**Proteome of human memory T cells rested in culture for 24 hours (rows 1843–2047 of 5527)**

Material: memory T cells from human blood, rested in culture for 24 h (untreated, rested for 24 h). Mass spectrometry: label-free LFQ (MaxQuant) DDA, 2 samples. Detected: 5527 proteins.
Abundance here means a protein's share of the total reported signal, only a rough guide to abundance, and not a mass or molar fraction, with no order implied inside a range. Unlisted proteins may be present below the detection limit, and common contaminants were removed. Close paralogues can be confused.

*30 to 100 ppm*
gene	accession
ACAD8	Q9UKU7
ADGRE5	P48960
AGFG1	P52594
ANK3	Q12955
ANKRD13A	Q8IZ07
ATP5IF1	Q9UII2
ATRX	P46100
B4DLN1	B4DLN1
BABAM2	Q9NXR7
BAG6	P46379
BOP1	Q14137
BTN3A3	O00478
C19orf53	Q9UNZ5
CAPRIN1	Q14444
CARD11	Q9BXL7
CCDC88B	A6NC98
CCT6B	Q92526
CHAMP1	Q96JM3
CHMP4A	Q9BY43
CHTOP	Q9Y3Y2
CIAPIN1	Q6FI81
CLPP	Q16740
CMPK2	Q5EBM0
CMTR1	Q8N1G2
CNOT2	Q9NZN8
COX6C	P09669
CREB1	P16220
CSTF2	P33240
CUL5	Q93034
DCAF1	Q9Y4B6
DCAF13	Q9NV06
DCTN4	Q9UJW0
DCUN1D1	Q96GG9
DDRGK1	Q96HY6
DENR	O43583
DGUOK	Q16854
DHX38	Q92620
DIDO1	Q9BTC0
DIMT1	Q9UNQ2
DNAJA3	Q96EY1
DNMT1	P26358
DNTTIP2	Q5QJE6
DPF2	Q92785
DTX3L	Q8TDB6
ECI1	P42126
ELAC2	Q9BQ52
ELP1	O95163
EMG1	Q92979
FAHD1	Q6P587
FAM162A	Q96A26
FAM169A	Q9Y6X4
FAM3C	Q92520
FLI1	Q01543
FN3KRP	Q9HA64
FOXK1	P85037
FRG1	Q14331
FXR1	P51114
FYN	P06241
G3BP2	Q9UN86
GBE1	Q04446
GFM1	Q96RP9
GLB1	P16278
GOT2	P00505
GPD1L	Q8N335
GRAP	Q13588
GYS1	P13807
HBS1L	Q9Y450
HDAC2	Q92769
HEXB	P07686
HIKESHI	Q53FT3
HSD17B4	P51659
HSD17B8	Q92506
IGHV3OR16-12	A0A075B7B8
IGLL5/IGLC1	B9A064
IKBKG	Q9Y6K9
IMPDH1	P20839
INPP4A	Q96PE3
IPO8	O15397
ISG15	P05161
ISOC2	Q96AB3
IWS1	Q96ST2
KAT7	O95251
KDM2A	Q9Y2K7
KDSR	Q06136
KLHL36	Q8N4N3
KNG1	P01042
KPNA1	P52294
LACTB	P83111
LAMTOR5	O43504
LIG3	P49916
LIPA	P38571
LRWD1	Q9UFC0
LZIC	Q8WZA0
MAP2K3	P46734
METTL3	Q86U44
MRI1	Q9BV20
MSH2	P43246
MSH6	P52701
MYCBP	Q99417
MYO9B	Q13459
NCOA5	Q9HCD5
NDUFA2	O43678
NDUFA6	P56556
NDUFS5	O43920
NDUFS7	O75251
NDUFS8	O00217
NELFA	Q9H3P2
NOP2	P46087
NRF1	Q16656
NUCB1	Q02818
NUDCD2	Q8WVJ2
NUP35	Q8NFH5
OGA	O60502
PAG1	Q9NWQ8
PBRM1	Q86U86
PDK3	Q15120
PDLIM5	Q96HC4
PFDN2	Q9UHV9
PFDN5	Q99471
PIK3CB	P42338
PITHD1	Q9GZP4
PLXNA1	Q9UIW2
PMVK	Q15126
POLR2C	P19387
POLR2H	P52434
PPAT	Q06203
PPIE	Q9UNP9
PPIG	Q13427
PPM1F	P49593
PPP3R1	P63098
PPP4C	P60510
PPP4R3A	Q6IN85
PPT1	P50897
PRCP	P42785
PRMT5	O14744
PRPF38A	Q8NAV1
PRPF38B	Q5VTL8
PRPSAP1	Q14558
PUS1	Q9Y606
RAB35	Q15286
RAB3GAP2	Q9H2M9
RAB8A	P61006
RALA	P11233
RBBP5	Q15291
RBBP9	O75884
RFC5	P40937
RIN3	Q8TB24
RIPK1	Q13546
RNF113A	O15541
RNF31	Q96EP0
RNMT	O43148
RPL39/RPL39P5	P62891
RPRD2	Q5VT52
RPS6KA1	Q15418
RSU1	Q15404
RTF1	Q92541
SAMSN1	Q9NSI8
SAP18	O00422
SATB1	Q01826
SCAMP2	O15127
SCYL1	Q96KG9
SMAP2	Q8WU79
SNX9	Q9Y5X1
SPCS3	P61009
SPN	P16150
SRPRA	P08240
SSR4	P51571
STAMBP	O95630
STMN1	P16949
STRBP	Q96SI9
SUMO3	P55854
SURF4	O15260
SYNE3	Q6ZMZ3
TBK1	Q9UHD2
THEMIS2	Q5TEJ8
THOC6	Q86W42
TIA1	P31483
TMED5	Q9Y3A6
TMX3	Q96JJ7
TP53BP1	Q12888
TRMT10C	Q7L0Y3
UBAP2L	Q14157
UBASH3A	P57075
UBE2K	P61086
UBE2M	P61081
UBE2O	Q9C0C9
UBE2V2	Q15819
UBE2Z	Q9H832
UFD1	Q92890
UNC45A	Q9H3U1
UROD	P06132
USP4	Q13107
USP48	Q86UV5
VPS51	Q9UID3
VRK1	Q99986
VWA8	A3KMH1
WAPL	Q7Z5K2
WDR12	Q9GZL7
WDR18	Q9BV38
WDR6	Q9NNW5
XRCC1	P18887
XRN1	Q8IZH2
ZCCHC8	Q6NZY4
ZNF22	P17026
ZZEF1	O43149